Caenorhabditis elegans glf-1 – GaLactoFuranose synthesis (UGM, UDP-galactopyranose mutase)

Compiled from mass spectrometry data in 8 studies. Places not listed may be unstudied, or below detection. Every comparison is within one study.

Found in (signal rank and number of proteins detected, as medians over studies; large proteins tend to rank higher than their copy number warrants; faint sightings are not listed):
* larva | rank 1000 of 3300 (1 study)
* embryo | rank 830 of 1900 (1 study)
* whole animal | rank 2500 of 5200 (2 studies, 1300 to 3700)
* young adult | rank 2900 of 5200 (2 studies, 2300 to 3500)

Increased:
* whole daf-2(e1370) mutant Caenorhabditis elegans larvae; L3 larvae (exiting dauer) vs dauer larvae: 12× (n=3)
* whole Caenorhabditis elegans worms; ufd-3 mutant vs wild type: 2.3× (n=3)
* insoluble fraction of lysate from non-synchronized hsp-17 deletion Caenorhabditis elegans heated at 37 °C; added Sip1 vs no added chaperone: 4× (n=4)
* whole wild-type Caenorhabditis elegans worms grown on E. coli; metformin (100 mM) vs untreated, in wild-type worms: 1.5× (n=3)

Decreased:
* soluble fraction of lysate from non-synchronized hsp-17 deletion Caenorhabditis elegans heated at 37 °C; added Sip1 vs no added chaperone: 2× (n=4)
* 1-day-old adult Caenorhabditis elegans wild-type worms; cisplatin (300 ug/ml, 6 h) vs untreated: 6× (n=4)
* 1-day-old adult Caenorhabditis elegans sek-1 mutant worms; cisplatin (300 ug/ml, 6 h) vs untreated, in sek-1 mutants: 3.5× (n=4)